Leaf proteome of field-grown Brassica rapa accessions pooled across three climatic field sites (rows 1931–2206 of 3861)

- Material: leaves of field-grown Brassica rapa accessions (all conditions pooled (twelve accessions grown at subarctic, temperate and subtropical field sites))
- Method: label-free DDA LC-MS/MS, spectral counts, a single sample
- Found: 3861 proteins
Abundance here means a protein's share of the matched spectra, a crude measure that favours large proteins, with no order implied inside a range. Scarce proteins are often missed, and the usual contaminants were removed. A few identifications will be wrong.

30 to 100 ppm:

| gene or accession | protein name |
| --- | --- |
| NP_001288833.1 | phytochrome B |
| NP_001288858.1 | cysteine proteinase inhibitor 6-like |
| NP_001288917.1 | guanosine nucleotide diphosphate dissociation inhibitor 1 |
| NP_001288985.1 | aldehyde dehydrogenase family 3 member I1, chloroplastic |
| XP_009101282.1 | NADH dehydrogenase [ubiquinone] 1 beta subcomplex subunit 7 |
| XP_009101441.1 | ras-related protein RABD2b |
| XP_009101623.1 | ras-related protein RABF2a |
| XP_009101929.1 | uncharacterized protein LOC103828086 |
| XP_009102032.1 | succinate--CoA ligase |
| XP_009102049.1 | monothiol glutaredoxin-S12, chloroplastic isoform X2 |
| XP_009102063.2 | probable inactive beta-glucosidase 25 |
| XP_009102361.1 | uncharacterized protein LOC103828515 |
| XP_009102529.1 | beta-amylase 1, chloroplastic |
| XP_009102590.1 | 30S ribosomal protein S1 homolog B |
| XP_009102599.1 | ATP phosphoribosyltransferase 1, chloroplastic |
| XP_009103132.1 | pyruvate dehydrogenase E1 component subunit alpha-2, mitochondrial |
| XP_009103314.2 | DExH-box ATP-dependent RNA helicase DExH12 |
| XP_009103333.1 | catalase-1 |
| XP_009103523.1 | gamma carbonic anhydrase 3, mitochondrial |
| XP_009103714.1 | osmotin-like protein |
| XP_009103873.1 | diaminopimelate epimerase, chloroplastic |
| XP_009104352.1 | aspartyl protease family protein 2 |
| XP_009104770.1 | 60S ribosomal protein L35a-1 |
| XP_009104985.1 | 60S ribosomal protein L10-3 |
| XP_009105666.1 | glutathione S-transferase U12 |
| XP_009105736.1 | probable peroxygenase 4 |
| XP_009106021.1 | probable calcium-binding protein CML26 |
| XP_009106060.1 | enolase 1, chloroplastic |
| XP_009106063.1 | 60S ribosomal protein L6-2 |
| XP_009106234.1 | tubulin beta-1 chain |
| XP_009106451.1 | probable beta-D-xylosidase 7 |
| XP_009106734.1 | 3-isopropylmalate dehydrogenase, chloroplastic |
| XP_009106800.2 | probable LRR receptor-like serine/threonine-protein kinase At1g56140 isoform X1 |
| XP_009106945.1 | 17.4 kDa class III heat shock protein-like |
| XP_009107129.2 | probable fructokinase-7 |
| XP_009107310.1 | uncharacterized protein LOC103832953 isoform X2 |
| XP_009107528.1 | protein BOLA4, chloroplastic/mitochondrial |
| XP_009107883.2 | importin subunit alpha-2 |
| XP_009107989.1 | glycine-rich cell wall structural protein |
| XP_009108117.1 | SH3 domain-containing protein 1 |
| XP_009108695.1 | PI-PLC X-box domain-containing protein DDB_G0293730 |
| XP_009108743.1 | D-3-phosphoglycerate dehydrogenase 1, chloroplastic |
| XP_009108751.2 | UDP-glucosyl transferase 73B2 |
| XP_009108918.1 | 40S ribosomal protein S6-1 isoform X1 |
| XP_009108982.1 | gamma-glutamyl peptidase 1 |
| XP_009109404.1 | NAD(P)H-quinone oxidoreductase subunit M, chloroplastic isoform X1 |
| XP_009110079.2 | spermidine synthase 1 |
| XP_009110129.1 | ras-related protein RABG3b |
| XP_009110423.1 | glutathione S-transferase U26 |
| XP_009110594.1 | uncharacterized protein LOC103836117 |
| XP_009110831.1 | ATP-citrate synthase alpha chain protein 3 |
| XP_009110989.1 | ATP-dependent zinc metalloprotease FTSH 8, chloroplastic isoform X1 |
| XP_009111150.1 | photosystem II repair protein PSB27-H1, chloroplastic |
| XP_009111751.1 | uncharacterized protein LOC103837175 isoform X1 |
| XP_009112374.2 | subtilisin-like protease SBT1.7 |
| XP_009112420.2 | homoserine kinase |
| XP_009112602.1 | threonine synthase 1, chloroplastic |
| XP_009112941.1 | serine/threonine-protein kinase BSK7 |
| XP_009113038.1 | mitochondrial import inner membrane translocase subunit TIM9 |
| XP_009113065.1 | 3-oxoacyl-[acyl-carrier-protein] synthase III, chloroplastic |
| XP_009114153.1 | erlin-2-B |
| XP_009114297.1 | light-harvesting complex-like protein 3 isotype 2, chloroplastic |
| XP_009114364.1 | 3-oxoacyl-[acyl-carrier-protein] synthase I, chloroplastic |
| XP_009114499.2 | 4-coumarate--CoA ligase-like 7 |
| XP_009115118.1 | coatomer subunit epsilon-1 |
| XP_009115578.1 | thiamine biosynthetic bifunctional enzyme BTH1, chloroplastic |
| XP_009115611.1 | tetratricopeptide repeat domain-containing protein PYG7, chloroplastic isoform X1 |
| XP_009115699.1 | uncharacterized acetyltransferase At3g50280 |
| XP_009115931.1 | uncharacterized protein LOC103841161 |
| XP_009115953.1 | ubiquitin-conjugating enzyme E2 variant 1D isoform X1 |
| XP_009116038.1 | 29 kDa ribonucleoprotein, chloroplastic |
| XP_009116784.1 | (+)-neomenthol dehydrogenase |
| XP_009116930.1 | ABC transporter C family member 14 |
| XP_009117002.1 | ferrochelatase-2, chloroplastic |
| XP_009117058.1 | UDP-sugar pyrophosphorylase |
| XP_009117148.1 | polyadenylate-binding protein 2 isoform X1 |
| XP_009117309.1 | short-chain dehydrogenase reductase 3a isoform X1 |
| XP_009117436.1 | translocon-associated protein subunit alpha |
| XP_009117813.1 | arogenate dehydrogenase 2, chloroplastic |
| XP_009118176.1 | protein CHLORORESPIRATORY REDUCTION 6, chloroplastic isoform X1 |
| XP_009118331.1 | amidase 1 |
| XP_009118663.1 | eukaryotic translation initiation factor 2 subunit gamma |
| XP_009118792.1 | 60S acidic ribosomal protein P1-3 |
| XP_009119624.1 | ATP-dependent Clp protease proteolytic subunit 5, chloroplastic |
| XP_009119628.1 | uncharacterized protein LOC103844580 |
| XP_009119650.1 | translocase of chloroplast 33, chloroplastic |
| XP_009119670.1 | 60S acidic ribosomal protein P1-3 |
| XP_009119901.1 | vacuolar protein sorting-associated protein 26A |
| XP_009120048.1 | cell division protein FtsZ homolog 1, chloroplastic |
| XP_009120108.1 | transmembrane protein 245 isoform X1 |
| XP_009120252.1 | 60S acidic ribosomal protein P3-2 |
| XP_009120322.2 | VAMP-like protein YKT61 |
| XP_009120626.1 | histone H2B.10 |
| XP_009120650.1 | alkaline/neutral invertase E, chloroplastic |
| XP_009120792.1 | germin-like protein 1 |
| XP_009121946.1 | psbP domain-containing protein 5, chloroplastic isoform X1 |
| XP_009122219.1 | sorting nexin 1 |
| XP_009122280.1 | thioredoxin-like 3-1, chloroplastic |
| XP_009122303.1 | polygalacturonase inhibitor 1 |
| XP_009122517.1 | protein EXORDIUM-like 4 |
| XP_009123411.1 | glutathione S-transferase U8 |
| XP_009123672.1 | eukaryotic translation initiation factor 3 subunit K |
| XP_009123928.2 | acid phosphatase 1 |
| XP_009124006.2 | 40S ribosomal protein S16-3 |
| XP_009124213.3 | bifunctional L-3-cyanoalanine synthase/cysteine synthase D1 isoform X1 |
| XP_009124219.1 | beta-glucosidase 42 isoform X2 |
| XP_009124276.2 | small nuclear ribonucleoprotein SmD1a |
| XP_009124483.1 | S-adenosylmethionine synthase 2 |
| XP_009124853.1 | protease Do-like 8, chloroplastic |
| XP_009124890.1 | alpha-aminoadipic semialdehyde synthase isoform X2 |
| XP_009124925.1 | bifunctional 3-dehydroquinate dehydratase/shikimate dehydrogenase, chloroplastic |
| XP_009125021.1 | photosynthetic NDH subunit of lumenal location 3, chloroplastic |
| XP_009125035.2 | mitochondrial outer membrane protein porin 1 |
| XP_009125160.2 | prohibitin-3, mitochondrial |
| XP_009125249.1 | carotene epsilon-monooxygenase, chloroplastic |
| XP_009125512.1 | GDSL esterase/lipase At5g03610 |
| XP_009125615.2 | 26S proteasome non-ATPase regulatory subunit 7 homolog A |
| XP_009125913.1 | ATP synthase subunit O, mitochondrial |
| XP_009126144.2 | binding partner of ACD11 1 |
| XP_009126303.1 | stem-specific protein TSJT1 |
| XP_009126767.1 | methylesterase 18 |
| XP_009126909.1 | photosynthetic NDH subunit of lumenal location 4, chloroplastic isoform X1 |
| XP_009127076.1 | uncharacterized protein LOC103851944 |
| XP_009127175.1 | probable pectinesterase/pectinesterase inhibitor 61 |
| XP_009127250.1 | low-temperature-induced 65 kDa protein |
| XP_009127376.1 | protein CDI |
| XP_009127394.1 | acyl carrier protein 2, mitochondrial |
| XP_009127724.1 | uncharacterized protein LOC103852573 |
| XP_009127742.1 | inositol-3-phosphate synthase |
| XP_009127831.1 | MLP-like protein 31 |
| XP_009127985.1 | nascent polypeptide-associated complex subunit beta |
| XP_009128020.1 | protein STRICTOSIDINE SYNTHASE-LIKE 12 isoform X1 |
| XP_009128202.1 | sm-like protein LSM3B |
| XP_009128319.1 | V-type proton ATPase catalytic subunit A isoform X2 |
| XP_009128369.1 | phosphoglycerate kinase 3, cytosolic |
| XP_009128499.1 | protein CURVATURE THYLAKOID 1A, chloroplastic |
| XP_009129472.2 | phospho-2-dehydro-3-deoxyheptonate aldolase 1, chloroplastic |
| XP_009129657.1 | prolyl 4-hydroxylase 2 |
| XP_009129867.1 | mitochondrial Rho GTPase 1 isoform X1 |
| XP_009130113.1 | ferredoxin-thioredoxin reductase, variable chain |
| XP_009130369.1 | (Z)-3-hexen-1-ol acetyltransferase |
| XP_009130650.1 | thylakoid ADP,ATP carrier protein, chloroplastic |
| XP_009130976.1 | aspartyl protease AED3 |
| XP_009131333.1 | indole-3-acetic acid-amido synthetase GH3.15 |
| XP_009131623.2 | 5-methyltetrahydropteroyltriglutamate--homocysteine methyltransferase 1 |
| XP_009131752.2 | tubulin alpha-5 chain isoform X1 |
| XP_009131818.2 | sucrose synthase 1 |
| XP_009132858.1 | uncharacterized protein LOC103857432 |
| XP_009133118.1 | peroxidase 21 |
| XP_009134032.1 | tripeptidyl-peptidase 2 |
| XP_009134043.2 | berberine bridge enzyme-like 22 |
| XP_009134369.1 | GRR1-like protein 1 |
| XP_009134599.1 | glucuronokinase 1 |
| XP_009134602.1 | putative glucose-6-phosphate 1-epimerase |
| XP_009134772.1 | tryptophan--tRNA ligase, cytoplasmic |
| XP_009135008.1 | peroxidase 50 |
| XP_009135016.1 | protein TAB2 homolog, chloroplastic |
| XP_009135124.1 | ABC transporter I family member 6, chloroplastic |
| XP_009135180.1 | ras-related protein RABD1 |
| XP_009135770.2 | UDP-glycosyltransferase 71B2 |
| XP_009135868.1 | NHP2-like protein 1 |
| XP_009136136.1 | dehydrin HIRD11 |
| XP_009136197.1 | proteasome subunit alpha type-6-B |
| XP_009136994.1 | probable methyltransferase PMT21 isoform X1 |
| XP_009137405.1 | UDP-glucose 4-epimerase 2 |
| XP_009137630.2 | polyadenylate-binding protein RBP45C |
| XP_009138047.1 | putative glutathione peroxidase 7, chloroplastic |
| XP_009138679.1 | NPL4-like protein 1 |
| XP_009138931.1 | probable pectinesterase/pectinesterase inhibitor 35 |
| XP_009139026.2 | adenylosuccinate synthetase, chloroplastic |
| XP_009139190.1 | photosystem I assembly factor PSA3, chloroplastic |
| XP_009139472.1 | 40S ribosomal protein S10-1 |
| XP_009139566.2 | selenium-binding protein 2 |
| XP_009139597.1 | methionine--tRNA ligase, cytoplasmic |
| XP_009139605.2 | protein disulfide isomerase pTAC5, chloroplastic |
| XP_009140128.2 | isoleucine--tRNA ligase, cytoplasmic |
| XP_009140267.1 | epimerase family protein SDR39U1 homolog, chloroplastic |
| XP_009140520.1 | 50S ribosomal protein L35, chloroplastic |
| XP_009140721.1 | far upstream element-binding protein 1 |
| XP_009140749.1 | probable inactive receptor kinase At2g26730 |
| XP_009140776.1 | thioredoxin-like protein HCF164, chloroplastic |
| XP_009140921.1 | psbP domain-containing protein 2, chloroplastic |
| XP_009140963.1 | ATP-dependent zinc metalloprotease FTSH 3, mitochondrial |
| XP_009140982.1 | tropinone reductase homolog At2g29310 isoform X3 |
| XP_009141246.1 | protein usf |
| XP_009141764.1 | sodium/pyruvate cotransporter BASS2, chloroplastic |
| XP_009141973.1 | ferredoxin-dependent glutamate synthase 2, chloroplastic |
| XP_009141999.1 | calcium-transporting ATPase 4, plasma membrane-type |
| XP_009142200.1 | defensin-like protein 2 |
| XP_009142270.1 | ribose-phosphate pyrophosphokinase 5, chloroplastic isoform X1 |
| XP_009142288.2 | extensin-2 |
| XP_009142580.1 | pectin acetylesterase 3 |
| XP_009142628.1 | chloroplastic import inner membrane translocase subunit TIM22-2 |
| XP_009143310.3 | universal stress protein PHOS34 |
| XP_009143448.1 | aldo-keto reductase family 4 member C10 |
| XP_009143451.1 | aldo-keto reductase family 4 member C8 |
| XP_009143521.1 | RNA-binding protein CP29B, chloroplastic |
| XP_009143557.1 | UDP-glycosyltransferase 73C5 |
| XP_009143587.1 | 1,4-alpha-glucan-branching enzyme 2-1, chloroplastic/amyloplastic |
| XP_009143828.1 | dormancy-associated protein homolog 1 |
| XP_009143922.1 | protein disulfide-isomerase 2-3 |
| XP_009144010.1 | transcription factor Pur-alpha 1 |
| XP_009144194.1 | probable glutathione peroxidase 2 |
| XP_009144233.1 | cysteine--tRNA ligase, chloroplastic/mitochondrial isoform X1 |
| XP_009144303.1 | tubulin-folding cofactor A |
| XP_009144359.2 | phosphomethylpyrimidine synthase, chloroplastic |
| XP_009144371.1 | 17.6 kDa class I heat shock protein 2 |
| XP_009144494.1 | hsp70-Hsp90 organizing protein 3 |
| XP_009144716.1 | proteasome subunit alpha type-4-A |
| XP_009144866.1 | myrosinase-binding protein 2 |
| XP_009145121.1 | protein disulfide-isomerase 5-2 |
| XP_009145215.1 | phosphoribulokinase, chloroplastic |
| XP_009145340.1 | cytochrome c oxidase subunit 6b-1 |
| XP_009145420.2 | gamma-aminobutyrate transaminase POP2, mitochondrial |
| XP_009145584.1 | uncharacterized protein YMR315W |
| XP_009145638.1 | reactive Intermediate Deaminase A, chloroplastic |
| XP_009145785.1 | cinnamyl alcohol dehydrogenase 4 |
| XP_009145796.1 | probable cysteine protease RD21C |
| XP_009146144.1 | GDSL esterase/lipase APG |
| XP_009146170.1 | 60S ribosomal protein L37-2 |
| XP_009146286.2 | uncharacterized protein LOC103869955 |
| XP_009146321.2 | probable leucine-rich repeat receptor-like serine/threonine-protein kinase At3g14840 isoform X1 |
| XP_009146651.2 | activator of 90 kDa heat shock protein ATPase homolog |
| XP_009147086.1 | probable glucan endo-1,3-beta-glucosidase A6 |
| XP_009147326.1 | thioredoxin F1, chloroplastic |
| XP_009147328.2 | protein DJ-1 homolog D |
| XP_009147703.1 | protein CURVATURE THYLAKOID 1C, chloroplastic |
| XP_009148104.2 | cysteine desulfurase 1, chloroplastic |
| XP_009148105.1 | succinate dehydrogenase subunit 6, mitochondrial |
| XP_009148295.1 | low-temperature-induced cysteine proteinase |
| XP_009148457.1 | sugar transport protein 1 |
| XP_009148561.1 | V-type proton ATPase subunit C |
| XP_009149069.1 | inosine-5'-monophosphate dehydrogenase 2 |
| XP_009149652.1 | uncharacterized protein LOC103872970 |
| XP_009150082.1 | isovaleryl-CoA dehydrogenase, mitochondrial |
| XP_009150119.1 | uncharacterized protein LOC103873465 |
| XP_009150288.1 | indole-3-acetaldehyde oxidase |
| XP_009150380.1 | MA3 DOMAIN-CONTAINING TRANSLATION REGULATORY FACTOR 1 |
| XP_009150395.1 | ribonuclease J |
| XP_009150482.1 | peroxidase 71 |
| XP_009150664.1 | probable xyloglucan endotransglucosylase/hydrolase protein 6 |
| XP_009150907.1 | tubulin beta-8 chain |
| XP_009151239.1 | guanosine deaminase |
| XP_009151383.1 | HIPL2 protein |
| XP_009151573.1 | uncharacterized protein LOC103874902 |
| XP_009151636.1 | 40S ribosomal protein S11-3 |
| XP_009151920.1 | monodehydroascorbate reductase 4, peroxisomal |
| XP_009151991.1 | protease HtpX homolog isoform X1 |
| XP_018509337.2 | ABC transporter E family member 2 |
| XP_018513670.1 | small EDRK-rich factor 2 |
| XP_018514804.1 | short-chain dehydrogenase reductase 3b isoform X1 |
| XP_018515291.2 | small nuclear ribonucleoprotein-associated proteins B and B' |
| XP_033128357.1 | peptidyl-prolyl cis-trans isomerase FKBP18, chloroplastic isoform X1 |
| XP_033128748.1 | probable pectin methylesterase CGR3 |
| XP_033129097.1 | probable methyltransferase PMT14 |
| XP_033131075.1 | 60S ribosomal protein L5-1 |
| XP_033131256.1 | glycine-rich cell wall structural protein |
| XP_033131693.1 | 1-aminocyclopropane-1-carboxylate oxidase 1-like |
| XP_033132382.1 | phospholipase D alpha 2 |
| XP_033133708.1 | prostaglandin reductase-3 |
| XP_033134973.1 | 60S ribosomal protein L19-1 |
| XP_033135964.1 | villin-3 |
| XP_033137013.1 | cell division protein FtsZ homolog 2-2, chloroplastic |
| XP_033138387.1 | glycine-rich cell wall structural protein |
| XP_033138619.1 | eukaryotic translation initiation factor 2 subunit beta isoform X1 |
| XP_033138925.1 | 30S ribosomal protein S12, chloroplastic |
| XP_033140073.1 | putative 4-hydroxy-4-methyl-2-oxoglutarate aldolase 3 |
| XP_033140357.1 | ribonuclease TUDOR 2 |
| XP_033141479.1 | beta carbonic anhydrase 3 isoform X1 |
| XP_033142198.1 | 14-3-3-like protein GF14 nu |
| XP_033142262.1 | clathrin heavy chain 1 |
| XP_033142707.1 | glutathione hydrolase 3 |
| XP_033143738.1 | acetolactate synthase small subunit 2, chloroplastic isoform X1 |
| XP_033144821.1 | non-specific lipid-transfer protein 5 |
| XP_033146855.1 | coatomer subunit beta'-2 isoform X1 |
| XP_033147364.1 | NADPH-dependent aldehyde reductase-like protein, chloroplastic |